Title: Arabidopsis thaliana Small ribosomal subunit protein uS10y (RPS20B) [Q9STY6]

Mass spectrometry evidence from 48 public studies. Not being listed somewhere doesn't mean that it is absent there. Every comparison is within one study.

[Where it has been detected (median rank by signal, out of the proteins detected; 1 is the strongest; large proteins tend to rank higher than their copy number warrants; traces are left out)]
- cultured cells	#180 of 3500 (3 studies, 150 to 460)
- cell suspension culture	#220 of 4800 (1 study)
- dry seed	#360 of 2800 (1 study)
- mature pollen	#420 of 3700 (1 study)
- rosette	#500 of 3800 (3 studies, 160 to 690)
- whole plant	#560 of 4600 (5 studies, 190 to 1200)
- seedling (Arabidopsis thaliana with Actinacidiphila cocklensis)	#420 of 2400 (1 study)
- seedling (Arabidopsis thaliana with Actinacidiphila bryophytorum)	#420 of 2400 (1 study)
- root	#810 of 6600 (5 studies, 130 to 1300)
- embryo	#430 of 1900 (1 study)
- seedling	#810 of 3900 (16 studies, middle half 410 to 1200)
- leaf	#1200 of 2900 (8 studies, middle half 870 to 1500)
- shoot	#1600 of 4400 (5 studies, 780 to 3200)

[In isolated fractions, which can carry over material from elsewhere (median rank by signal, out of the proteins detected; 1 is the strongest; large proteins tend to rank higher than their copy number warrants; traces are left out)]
- seed, monosomes	#390 of 6300 (1 study)
- seed, polysomes	#1100 of 5300 (1 study)
- root, plasma membrane	#1100 of 4800 (1 study)
- cell suspension culture, soluble fraction	#1400 of 6000 (1 study)

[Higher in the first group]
- cold (5 °C, 7 days) at low light vs 20 °C at standard light, both with dexamethasone [leaves of hydroponically grown Arabidopsis thaliana plants carrying dexamethasone-inducible Agrobacterium ipt (DEX:IPT)]: 4.3×
- cold (5 °C, 7 days) in the dark vs 20 °C at standard light, both with dexamethasone [leaves of hydroponically grown Arabidopsis thaliana plants carrying dexamethasone-inducible Agrobacterium ipt (DEX:IPT)]: 4.1×
- 8 h high light vs normal light, in deg1 mutant [leaves of 5-week-old Arabidopsis thaliana Col-0 plants]: 1.8× (n=4)
- 26 h vs 6 h after imbibition [seeds of Arabidopsis thaliana Col-0]: 11× (n=3)
- 48 h vs 26 h after imbibition [seeds of Arabidopsis thaliana Col-0]: 1.6× (n=3)
- lincomycin vs untreated, in Col-0 [6-day-old Arabidopsis thaliana Col-0 seedlings]: 2× (n=3)
- lincomycin vs untreated, in gun1-102 mutant [6-day-old Arabidopsis thaliana gun1-102 mutant seedlings]: 2.2× (n=3)

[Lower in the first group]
- Cvi-0 vs Col-0, imbibed seeds, monosomal fraction [seeds of Arabidopsis thaliana accession Cvi-0 vs seeds of Arabidopsis thaliana accession Col-0]: 3.3× (n=3)
- Cvi-0 vs Col-0, imbibed seeds, polysomal fraction [seeds of Arabidopsis thaliana accession Cvi-0 vs seeds of Arabidopsis thaliana accession Col-0]: 2.3× (n=3)